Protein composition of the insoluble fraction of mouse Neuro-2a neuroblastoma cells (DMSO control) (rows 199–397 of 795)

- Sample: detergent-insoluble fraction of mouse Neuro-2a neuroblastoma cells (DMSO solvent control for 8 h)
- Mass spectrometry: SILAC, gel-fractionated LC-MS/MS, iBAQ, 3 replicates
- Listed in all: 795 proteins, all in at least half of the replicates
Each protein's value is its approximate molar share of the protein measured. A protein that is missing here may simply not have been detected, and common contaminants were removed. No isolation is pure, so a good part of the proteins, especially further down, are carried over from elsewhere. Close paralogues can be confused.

Gene	Abundance (ppm)	Seen in	Annotated in
Rpl13a	250	3/3	cytoplasm
Rps3a	250	3/3	cytoplasm and nucleus
U2af2	250	3/3	nucleus
Rps19	250	3/3	cytoplasm and nucleus
Pcbp1	240	3/3	nucleus and cytoplasm
Polr2e	240	3/3	nucleus and nucleolus
Mybbp1a	240	3/3	nucleus and nucleolus
Sf3b5	240	3/3	nucleus
Cyb5r3	240	3/3	endoplasmic reticulum and mitochondrion
Snrpn/Snrpb	240	3/3	nucleus
Kpna2	230	3/3	cytoplasm and nucleus
Rps10	230	3/3	cytoplasm and nucleus
Hdgfl3	230	3/3	nucleus
Phox2b/Phox2a	230	3/3	nucleus
Snrpf	220	3/3	cytoplasm and cytosol
Rps29	220	3/3	cytoplasm and cytosol
Phgdh	220	3/3	
Nip7	220	3/3	nucleus and nucleolus
Rpl35	220	2/3	cytoplasm
Adnp	220	3/3	nucleus and chromosome
Prpf19	220	3/3	nucleus and nucleoplasm
Ssbp1	220	3/3	mitochondrion
Pabpn1	210	3/3	cytoplasm and nucleus
Nop16	210	3/3	nucleus and nucleolus
Smarce1	210	3/3	nucleus
Atp5f1c	200	3/3	mitochondrion
Atp6v1g1	190	3/3	apical cell membrane
Myh9	190	3/3	cytoplasm and cytoskeleton
Actr3	190	3/3	cytoplasm and cytoskeleton
Rps26	190	3/3	cytoplasm and cytosol
Arpc4	180	3/3	cytoplasm and cytoskeleton
Cdca8	180	3/3	nucleus and nucleolus
Coro1c	180	3/3	cell membrane and cell projection
Arpc3	180	3/3	cytoplasm and cytoskeleton
Ubtf	180	3/3	nucleus and nucleolus
Pspc1	180	3/3	nucleus and nucleolus
Dbn1	180	3/3	cytoplasm and cell projection
Nap1l1	180	3/3	nucleus and cytoplasm
Csnk1d/Csnk1e	180	3/3	cytoplasm and nucleus
Lrrc59	180	3/3	microsome membrane and endoplasmic reticulum
Capzb	170	3/3	cytoplasm and cytoskeleton
Npm3	170	3/3	nucleus and nucleolus
Actl6a	170	3/3	nucleus
Ssb	170	3/3	nucleus
Ddx18	170	3/3	nucleus and nucleolus
Parp1	170	3/3	chromosome and nucleus
Ddx47	170	3/3	nucleus and nucleolus
Elavl3	170	3/3	
Ruvbl1	170	3/3	nucleus and nucleoplasm
Rrp15	170	3/3	
Eef1g	160	3/3	
Phb1	160	3/3	mitochondrion and nucleus
U2af1	160	3/3	nucleus
Arpc5	160	3/3	cytoplasm and cytoskeleton
Exosc4	160	3/3	cytoplasm and nucleus
Polr2h	160	3/3	nucleus and nucleolus
Rps5	160	3/3	cytoplasm and nucleus
Surf6	160	3/3	nucleus and nucleoplasm
Rps24	160	2/3	cytoplasm and nucleus
Cacybp	150	3/3	nucleus and cytoplasm
Dek	150	3/3	nucleus
Imp3	150	3/3	nucleus and nucleolus
Tra2a	150	3/3	nucleus
Bclaf1	150	3/3	cytoplasm and nucleus
Utp11	150	3/3	nucleus and nucleolus
Vrk1	150	3/3	nucleus and cytoplasm
Poldip3	140	3/3	nucleus and cytoplasm
Gtpbp4	140	3/3	nucleus and nucleolus
Ilf3	140	3/3	nucleus and nucleolus
Rpl15	140	3/3	cytoplasm
Hspe1	140	3/3	mitochondrion
Rps18	130	3/3	cytoplasm
Sap18	130	3/3	nucleus and cytoplasm
Ina	130	3/3	
Rps16	130	3/3	cytoplasm and nucleus
Pa2g4	130	3/3	cytoplasm and nucleus
Hmg20a	130	3/3	nucleus
Ddx3x/D1Pas1	130	3/3	cell membrane and nucleus
Dad1	130	2/3	endoplasmic reticulum
Atp5mf	120	2/3	mitochondrion
Ybx3	120	2/3	cytoplasm and nucleus
Safb	120	3/3	nucleus
Rpl28	120	3/3	cytoplasm
Ruvbl2	120	3/3	nucleus and nucleoplasm
Hnrnpul2	120	3/3	nucleus
Acin1	120	3/3	nucleus and nucleoplasm
Ccdc86	120	3/3	nucleus and chromosome
Capza1	120	3/3	cytoplasm and cytoskeleton
Elavl4	120	3/3	cytoplasm and perikaryon
Rcl1	120	3/3	nucleus and nucleolus
Eef1b	110	3/3	
Meaf6	110	3/3	nucleus and nucleolus
Rps12	110	2/3	nucleus and nucleolus
Ngdn	110	3/3	nucleus and nucleolus
Bcas2	110	3/3	nucleus and nucleolus
Arf3/Arf1/Arf5/…	110	3/3	Golgi and cytoplasm
Rbbp4	110	3/3	nucleus and chromosome
Rpl19	110	3/3	cytoplasm
Pdia3	110	3/3	endoplasmic reticulum and melanosome
Prkar1a	110	3/3	cell membrane
Pum3	110	3/3	nucleus and nucleolus
Ndufa4	110	2/3	mitochondrion
Ssrp1	110	3/3	nucleus and chromosome
Slc25a5	110	3/3	mitochondrion and membrane
Ywhab	110	2/3	cytoplasm and melanosome
Pnn	110	3/3	nucleus and cell junction
Snrpb2	110	3/3	nucleus
Etfb	100	3/3	mitochondrion
Thrap3	100	3/3	nucleus and nucleoplasm
Gnao1/Gnai2/Gnai1/…	100	3/3	cell membrane and membrane
Brix1	100	3/3	nucleus and nucleolus
Lyar	100	3/3	nucleus and nucleolus
Bag2	100	3/3	
Ppp1cb	100	3/3	cytoplasm and nucleus
Glyr1	100	3/3	nucleus and chromosome
Dnajb6	100	3/3	cytoplasm and perinuclear region
Mdh2	100	3/3	mitochondrion
Rbm39	100	3/3	nucleus
Myef2	100	3/3	nucleus
Fyttd1	100	3/3	nucleus and nucleoplasm
Pdia6	99	3/3	endoplasmic reticulum and cell membrane
Imp4	99	3/3	nucleus and nucleolus
Uhrf1	99	3/3	nucleus
Kpnb1	99	3/3	cytoplasm and nucleus
G3bp1	97	3/3	cytoplasm and cytosol
Smarca5	97	3/3	nucleus and chromosome
Tagln2	94	2/3	
Vapa	94	2/3	endoplasmic reticulum and cell membrane
Actn4	93	3/3	nucleus and cytoplasm
Ddx56	92	3/3	nucleus and nucleolus
Hsp90b1	91	3/3	endoplasmic reticulum and sarcoplasmic reticulum lumen
Pfn1	91	2/3	cytoplasm and cytoskeleton
Wdr43	91	3/3	nucleus and nucleolus
Sf3a3	90	3/3	nucleus
Rap1a/Rap1b	90	3/3	cell membrane and cell junction
Phb2	89	3/3	mitochondrion and cytoplasm
Ppp1cc	88	3/3	cytoplasm and nucleus
Ccdc137	87	2/3	chromosome
Top1	85	3/3	nucleus and nucleolus
Sbds	83	2/3	cytoplasm and nucleus
Map1b	82	3/3	cytoplasm and cytoskeleton
Arhgdia	81	3/3	cytoplasm
Srsf6	81	3/3	nucleus
Sf3a1	81	3/3	nucleus
Lamtor3	80	2/3	late endosome membrane
Ddx17	80	3/3	nucleus and nucleolus
Aco2	80	3/3	mitochondrion
Ctsd	78	2/3	lysosome and melanosome
Snw1	78	3/3	nucleus
Rps23	77	3/3	cytoplasm and cytosol
Tubb4b/Tubb4a	77	3/3	cytoplasm and cytoskeleton
Lmnb2	76	3/3	nucleus
Eif4a1/Eif4a2	76	3/3	cytoplasm and perinuclear region
Creb1	76	2/3	nucleus
Rprd1b	76	3/3	nucleus
Csnk2a2	76	3/3	nucleus and cytoplasm
Krr1	76	3/3	nucleus and nucleolus
Rab10	76	3/3	cytoplasmic vesicle membrane and Golgi
Hdac1/Hdac2	75	3/3	nucleus
Cs	75	3/3	mitochondrion
Rack1	74	3/3	cell membrane and cytoplasm
Ddost	74	3/3	endoplasmic reticulum
Nme1/Nme2	74	2/3	cytoplasm and nucleus
Snrnp70	73	3/3	nucleus and nucleoplasm
Pcna	72	3/3	nucleus
Lima1	71	3/3	cytoplasm and cell junction
Ctdspl2	70	3/3	
Ap2b1	70	3/3	cell membrane and membrane
Polr1c	69	3/3	nucleus and cytoplasm
Smarcd1	69	3/3	nucleus
Eftud2	68	3/3	nucleus
Atad2	67	3/3	nucleus
Ywhah	67	3/3	cytoplasm
Aatf	67	3/3	nucleus and nucleolus
Srsf9	66	3/3	nucleus
Mtch2	66	3/3	mitochondrion
Rps17	65	2/3	cytoplasm and nucleus
Llph	65	2/3	nucleus and nucleolus
Rpl18a	65	3/3	cytoplasm
St13	64	2/3	cytoplasm
Pno1	64	3/3	nucleus and nucleolus
Hnrnph2	64	3/3	nucleus and nucleoplasm
Immt	64	3/3	mitochondrion
Rab7a	64	3/3	cytoplasmic vesicle and phagosome membrane
Baz1b	63	3/3	nucleus
Mphosph10	62	3/3	nucleus and nucleolus
Lamtor1	62	3/3	lysosome and late endosome membrane
Rae1	61	3/3	cytoplasm and nucleus
Rab6a/Rab6b	60	3/3	Golgi and cytoplasmic vesicle
Hsd17b12	60	3/3	endoplasmic reticulum
Acadl	59	2/3	mitochondrion
Sltm	59	3/3	nucleus
Eif2s3x/Eif2s3y	59	3/3	cytoplasm and cytosol
Arpc2	59	3/3	cytoplasm and cytoskeleton
Noc4l	58	3/3	nucleus and nucleolus
Fip1l1	58	3/3	nucleus
Pycr2	58	3/3	cytoplasm and mitochondrion
Mafg	58	3/3	nucleus
Got2	58	2/3	mitochondrion and cell membrane